## COP9 signalosome complex subunit 3 (Cops3), Mus musculus (entries 1 to 199 of 399)

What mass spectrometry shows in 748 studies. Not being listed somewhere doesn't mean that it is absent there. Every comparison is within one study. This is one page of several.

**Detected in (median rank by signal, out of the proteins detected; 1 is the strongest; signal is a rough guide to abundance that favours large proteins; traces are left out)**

germinal vesicle oocytes | #200 of 3800 (2 studies, 180 to 220)
MII oocytes | #250 of 3800 (4 studies, 210 to 1200)
metaphase II oocytes | #220 of 1600 (1 study)
1-cell embryo | #250 of 2000 (2 studies, 240 to 260)
2-cell embryo | #240 of 1800 (2 studies, 230 to 250)
oocytes and preimplantation embryos | #320 of 2600 (1 study)
8-cell embryo | #290 of 1900 (4 studies, 290 to 1300)
4-cell embryo | #280 of 1700 (4 studies, 260 to 1100)
ML-1 cells | #610 of 7000 (1 study)
late 2-cell embryo | #570 of 5200 (2 studies, 160 to 990)
full-grown oocytes | #450 of 3200 (2 studies, 320 to 580)
embryo | #600 of 5400 (2 studies, 480 to 710)
midbrain | #580 of 5100 (1 study)
head | #640 of 5800 (1 study)
late 1-cell embryo | #610 of 5200 (2 studies, 180 to 1100)
oocytes | #390 of 2000 (8 studies, middle half 300 to 540)
lens fiber cells | #440 of 2300 (1 study)
cortical cultures | #620 of 4200 (1 study)
mammary xenograft tumor (Homo sapiens with Mus musculus) | #890 of 8100 (1 study)
nucleus pulposus | #670 of 4300 (1 study)
frontal cortex | #680 of 4200 (3 studies, 590 to 1800)
cortical cultures (Mus musculus with Human alphaherpesvirus 1) | #670 of 4100 (1 study)
cortical astrocytes | #860 of 6500 (1 study)
morula | #530 of 2400 (4 studies, 400 to 1400)
primary neurons | #1000 of 9200 (1 study)
embryonic cerebral cortex | #850 of 6200 (2 studies, 670 to 1000)
NSC-34 cells | #870 of 6300 (1 study)
B16 cells | #820 of 5600 (1 study)
neural progenitor cells | #750 of 4600 (2 studies, 730 to 770)
round spermatids | #860 of 6100 (2 studies, 820 to 900)
spermatocytes | #930 of 7000 (1 study)
N9 microglia | #890 of 6300 (1 study)
lens | #620 of 3100 (2 studies, 400 to 840)
anterior presomitic mesoderm | #980 of 7500 (1 study)
somites | #990 of 7500 (1 study)
lung fibroblasts | #970 of 7100 (1 study)
gastruloids | #840 of 5000 (1 study)
testis | #860 of 5200 (9 studies, middle half 750 to 1400)
blastocyst | #780 of 4200 (5 studies, 600 to 3000)
neural retina | #960 of 6200 (2 studies, 950 to 970)
posterior presomitic mesoderm | #1100 of 7400 (1 study)
E0771 cells | #960 of 6000 (1 study)
embryo head | #1100 of 7400 (1 study)
hippocampal neurons | #1100 of 7300 (2 studies, 580 to 1600)
thalamus | #910 of 5200 (2 studies, 900 to 930)
rectus femoris muscle | #670 of 2700 (1 study)
peripheral nerve | #700 of 2900 (1 study)
MutuDC cells | #1000 of 6400 (1 study)
blood progenitor cells | #1200 of 8300 (1 study)
retinal progenitor cells | #900 of 4700 (1 study)
corpus callosum | #940 of 5100 (2 studies, 800 to 1100)
MPC3 cells | #660 of 2500 (1 study)
LM3 cells | #1000 of 5800 (1 study)
striatum | #990 of 5400 (8 studies, middle half 710 to 1100)
prefrontal cortex | #1000 of 5600 (4 studies, 720 to 1400)
sciatic nerve | #1000 of 5500 (6 studies, 820 to 2400)
LLC cells | #1000 of 5500 (1 study)
fibroblasts | #1100 of 6400 (2 studies, 760 to 1500)
hypothalamus | #880 of 3900 (9 studies, middle half 740 to 1200)
thoracic aorta | #1200 of 7900 (1 study)
bone marrow | #1100 of 6200 (3 studies, 530 to 1900)
B16-F10 cells | #1200 of 7400 (1 study)
Hoxb8 progenitor cells | #980 of 4800 (1 study)
Ba/F3 cells | #990 of 4900 (3 studies, 980 to 1000)
dorsal root ganglion | #1300 of 7900 (3 studies, 1200 to 1500)
activated B cells | #1300 of 7800 (2 studies, 1100 to 1400)
subcutaneous adipose tissue | #1100 of 6200 (2 studies, 1000 to 1200)
ovary | #1200 of 6900 (2 studies, 930 to 1400)
bEnd.3 cells | #1000 of 5300 (2 studies, 830 to 1300)
muscle | #860 of 3500 (2 studies, 760 to 960)
BMA3.1A7 cells | #1100 of 5500 (1 study)
quadriceps muscle | #830 of 3100 (3 studies, 750 to 1200)
mammary tumor cells | #780 of 2700 (1 study)
pancreas | #1300 of 7000 (3 studies, 1300 to 1500)
spermatogonia | #1200 of 5900 (2 studies, 1100 to 1300)
NCU10K cells | #910 of 3600 (1 study)
neocortex | #1100 of 5100 (1 study)
IMG microglial cells | #1400 of 7700 (2 studies, 1200 to 1500)
preCFU-E bone marrow progenitors | #1000 of 4400 (1 study)
reticulocytes | #690 of 2000 (1 study)
embryonic stem cells | #1100 of 4900 (26 studies, middle half 840 to 1600)
thymus | #1400 of 7800 (3 studies, 1100 to 1900)
3T3-L1 adipocytes | #850 of 3000 (1 study)
Neuro-2a cells | #1100 of 5200 (4 studies, 860 to 1500)
NIH-3T3 cells | #1100 of 4600 (8 studies, middle half 940 to 1300)
orthotopic ovarian tumor | #480 of 930 (1 study)
cortical neurons | #1100 of 5200 (8 studies, middle half 1000 to 1300)
olfactory bulb | #960 of 3600 (3 studies, 610 to 1200)
C2C12 cells | #1200 of 6100 (2 studies, 1200 to 1300)
right atrium | #1200 of 5500 (2 studies, 1100 to 1300)
cerebral cortex | #1100 of 4800 (14 studies, middle half 1000 to 1300)
tenocytes | #1300 of 6200 (1 study)
iKras PDAC cells | #1200 of 5100 (1 study)
microglia | #1300 of 6000 (9 studies, middle half 980 to 1300)
hippocampal graft (Homo sapiens with Mus musculus) | #1400 of 7600 (1 study)
lung tumor | #1200 of 5000 (2 studies, 1100 to 1300)
tibialis anterior muscle | #740 of 2000 (3 studies, 690 to 1000)
visceral adipose tissue | #1300 of 6300 (2 studies, 1100 to 1600)
cortical neurons (Mus musculus with West Nile virus) | #1200 of 4800 (1 study)
cortico-hippocampal neurons | #1000 of 3800 (1 study)
embryonic fibroblasts | #1200 of 4800 (26 studies, middle half 860 to 1600)
neuroblastoma tumor | #1500 of 8200 (2 studies, 1400 to 1700)
mIMCD-3 cells | #1200 of 5100 (2 studies, 1100 to 1300)
MEF cells | #1200 of 5100 (1 study)
pericytes | #1200 of 5000 (1 study)
CLU177 cells | #1100 of 4100 (1 study)
CD4+ T cells | #1400 of 6600 (8 studies, middle half 1400 to 1500)
activated splenocytes | #1200 of 5000 (1 study)
paw skin | #1400 of 6900 (2 studies, 1400 to 1500)
pancreatic islets | #1300 of 5900 (5 studies, 1100 to 2000)
left atrium | #1300 of 5300 (2 studies, 1100 to 1400)
hippocampus | #1100 of 4200 (44 studies, middle half 920 to 1300)
leukemia stem cells | #1400 of 6100 (2 studies, 1200 to 1500)
soleus muscle | #1200 of 4500 (6 studies, 800 to 1400)
forebrain excitatory neurons | #1200 of 4700 (1 study)
lymph node T cells | #1500 of 7000 (1 study)
CGR8 cells | #1400 of 6000 (1 study)
Pfa1 embryonic fibroblasts | #780 of 1900 (1 study)
spinal cord | #1000 of 3400 (4 studies, 380 to 1800)
immortalized macrophages | #1000 of 3400 (2 studies, 610 to 1500)
pluripotent stem cells | #1500 of 7000 (1 study)
mini-oocytes | #1400 of 6000 (1 study)
cardiomyocytes | #1300 of 5500 (3 studies, 640 to 1600)
brain | #1200 of 4700 (44 studies, middle half 1000 to 1500)
kidney tubules | #1400 of 6100 (2 studies, 1200 to 1500)
muscle satellite cells | #930 of 2700 (1 study)
gonadal adipose tissue | #1500 of 6400 (1 study)
pancreatic epithelial cells | #1300 of 5400 (1 study)
extensor digitorum longus muscle | #1100 of 3400 (2 studies, 890 to 1200)
calvarial osteoblasts | #1300 of 4800 (1 study)
cerebellum | #1200 of 4500 (10 studies, middle half 1100 to 1800)
immortalized bone marrow-derived macrophages | #1300 of 5100 (3 studies, 1200 to 2100)
left ventricle | #1300 of 4800 (5 studies, 900 to 1600)
sperm | #1200 of 4200 (3 studies, 1200 to 1500)
skeletal muscle | #1100 of 3500 (14 studies, middle half 970 to 1300)
spinal cord neural stem cells | #1400 of 5400 (1 study)
right ventricle | #1300 of 4800 (4 studies, 1200 to 1400)
BV-2 cells | #1400 of 6000 (5 studies, 830 to 1800)
preMegE bone marrow progenitors | #1200 of 4200 (1 study)
hippocampal CA pyramidal cell layer | #1100 of 3800 (1 study)
brown adipose tissue | #1300 of 4600 (9 studies, middle half 1200 to 1600)
kidney medullary cells | #1200 of 4200 (1 study)
Hoxb8-derived macrophages | #1400 of 5100 (2 studies, 1100 to 1600)
hematopoietic stem cells | #1300 of 4900 (2 studies, 810 to 1800)
naive CD4+ T cells | #1200 of 3800 (3 studies, 1100 to 1700)
neural stem cells | #1200 of 4000 (3 studies, 620 to 1400)
fetal liver HSPCs | #1200 of 3800 (1 study)
Th2 cells | #1600 of 7200 (2 studies, 1400 to 1900)
retina | #1200 of 3800 (14 studies, middle half 870 to 1600)
T cells | #1400 of 5100 (4 studies, 880 to 1900)
diaphragm | #1500 of 6100 (1 study)
circle of Willis | #1200 of 4000 (1 study)
primary myoblasts | #1400 of 5000 (2 studies, 1000 to 1700)
gastrocnemius muscle | #1100 of 3100 (6 studies, 860 to 1300)
back skin | #1200 of 3600 (1 study)
pre-B cells | #1100 of 3000 (2 studies, 1000 to 1100)
spinal cord macrophages | #1800 of 8400 (1 study)
dentate gyrus granule cell layer | #1200 of 3700 (1 study)
cytotoxic T cells | #1600 of 6600 (5 studies, 1200 to 1700)
spleen T cells | #1100 of 3300 (1 study)
pancreatic cancer cells | #1700 of 7100 (1 study)
heart | #1200 of 3700 (31 studies, middle half 1100 to 1500)
subcutaneous white adipose tissue | #1600 of 6100 (3 studies, 1300 to 1900)
cardiac outflow tract | #1600 of 6200 (1 study)
activated T cells | #970 of 2300 (1 study)
Hepa 1-6 cells | #1600 of 6100 (2 studies, 1400 to 1800)
large intestine | #1700 of 7300 (1 study)
suprachiasmatic nucleus | #790 of 1500 (1 study)
peritoneal mast cells | #1400 of 4700 (1 study)
bone marrow pro/pre-B cells | #1300 of 4200 (1 study)
heart infarct border zone | #1100 of 2900 (1 study)
CT26 cells | #940 of 2100 (1 study)
AML12 cells | #1300 of 4100 (3 studies, 1100 to 1600)
cortex | #1300 of 4200 (3 studies, 880 to 1700)
tail tendon | #1000 of 2300 (1 study)
AML cells | #1600 of 5600 (1 study)
CD8+ T cells | #1700 of 6500 (15 studies, middle half 1300 to 1900)
kidney glomerulus | #2000 of 8800 (1 study)
ventral tegmental area | #1200 of 3200 (1 study)
J774A.1 cells | #1600 of 5900 (1 study)
granulosa cells | #1200 of 3200 (1 study)
muscle-tendon junction | #1200 of 3400 (1 study)
stomach | #1900 of 7700 (3 studies, 1700 to 2800)
cultured microglia | #1800 of 7000 (1 study)
epididymal white adipose tissue | #1600 of 5500 (4 studies, 1400 to 1700)
spleen B cells | #1600 of 5900 (2 studies, 1600 to 1700)
brainstem | #1500 of 5000 (2 studies, 1200 to 1800)
ileum | #1300 of 3800 (2 studies, 960 to 1700)
skin fibroblasts | #1600 of 5400 (1 study)
RAW264.7 cells | #1500 of 5100 (4 studies, 970 to 2400)
lung | #1600 of 5800 (17 studies, middle half 1400 to 2000)
Pfa1 cells | #1400 of 4100 (1 study)
heart left ventricle | #1400 of 4200 (5 studies, 1300 to 1700)
nucleus accumbens | #870 of 1600 (3 studies, 800 to 1100)
distal colon | #1700 of 6000 (1 study)
medial forebrain bundle | #850 of 1500 (1 study)
submandibular gland | #1400 of 3900 (1 study)
skeletal muscle fibers | #950 of 1800 (1 study)
muscle stem cells | #1700 of 5900 (2 studies, 1500 to 1900)